== Clec4g (C-type lectin domain family 4 member G) in Mus musculus ==

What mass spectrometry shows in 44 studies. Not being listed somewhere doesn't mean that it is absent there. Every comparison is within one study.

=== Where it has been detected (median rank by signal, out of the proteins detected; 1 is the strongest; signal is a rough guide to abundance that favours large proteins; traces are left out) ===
  liver endothelial cells [rank 220 of 4100 (1 study)]
  liver sinusoidal endothelial cells [rank 690 of 6500 (1 study)]
  liver-recruited macrophages [rank 1600 of 4600 (1 study)]
  liver [rank 3100 of 5700 (39 studies, middle half 2600 to 3400)]
  hepatocytes [rank 3200 of 5900 (2 studies, 1100 to 5300)]

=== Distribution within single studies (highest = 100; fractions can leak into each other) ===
  liver 100, kidney 41, brain 20

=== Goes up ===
  cytoplasmic fraction of livers from 3-month-old C57BL/6 mice; p62 T352A knock-in vs p62 wild type, both with hepatocyte Atg7 knockout: 2.5-fold
  liver of adult male CD2F1 mice; C26 tumour-bearing cachexia vs PBS control, both vehicle-treated: 1.6-fold (n=4)

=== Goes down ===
  liver of mice fed a choline-deficient, L-amino acid-defined, high-fat diet; CGI-58 ASO vs control ASO, both on CDAHFD: 1.6-fold (n=6)
  livers of adult female mice after 24 h fasting; hepatocyte Tsc1 knockout with RagA GTP vs wild type: 1.9-fold (n=4)
  liver of mice; liver-specific Lonp1 knockout vs wild type: 3-fold (n=3)
  cytoplasmic fraction of livers from 3-month-old C57BL/6 mice; hepatocyte-specific Atg7 knockout vs control: 2.4-fold
  primary hepatocytes isolated from liver of adult male C57BL/6NTac mice and 2D-cultured vs liver of adult male C57BL/6NTac mice; 24 h 2D culture of primary hepatocytes vs whole liver: 8-fold (n=8)

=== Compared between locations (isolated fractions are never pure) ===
  Mus musculus nuclear extract; kidney vs liver, ZT4: quantified only in Liver ZT4 (n=3)
  Mus musculus nuclear extract; kidney vs liver, ZT7: quantified only in Liver ZT7 (n=3)
  Mus musculus nuclear extract; kidney vs liver, ZT10: quantified only in Liver ZT10 (n=3)
  Mus musculus; liver vs brain: 5.1-fold higher (n=2)
  Mus musculus nuclear extract; lung vs liver, ZT7: quantified only in Liver ZT7 (n=3)
  Mus musculus nuclear extract; lung vs liver, ZT10: quantified only in Liver ZT10 (n=3)